# Danio rerio nck1b Cytoplasmic protein

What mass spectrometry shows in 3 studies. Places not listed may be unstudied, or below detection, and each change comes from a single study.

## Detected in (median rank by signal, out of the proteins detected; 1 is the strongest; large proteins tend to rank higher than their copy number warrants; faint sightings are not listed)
• embryo; rank 2500 of 7700 (1 study)
• ventricle; rank 3400 of 5000 (1 study)
• larval trunk; rank 3800 of 5700 (1 study)